# Arabidopsis thaliana At4g37560 (Acetamidase/Formamidase family protein)

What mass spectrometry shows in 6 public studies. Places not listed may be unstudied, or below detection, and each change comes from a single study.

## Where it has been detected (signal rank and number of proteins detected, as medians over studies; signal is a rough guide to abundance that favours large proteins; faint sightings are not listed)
  seed — #2700 of 7800 (1 study)
  leaf — #1900 of 2700 (2 studies, 1200 to 2500)
  seedling — #4600 of 6800 (1 study)

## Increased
  leaves of 28-day-old Arabidopsis thaliana plants; pNHP1 line vs wild type: 1.6-fold (n=3)
  leaves of 28-day-old Arabidopsis thaliana plants; pNHP2 line vs wild type: 1.8-fold (n=3)
  seeds of Arabidopsis thaliana accession Cvi-0 vs seeds of Arabidopsis thaliana accession Col-0; Cvi-0 vs Col-0, imbibed seeds, monosomal fraction: 4-fold (n=3)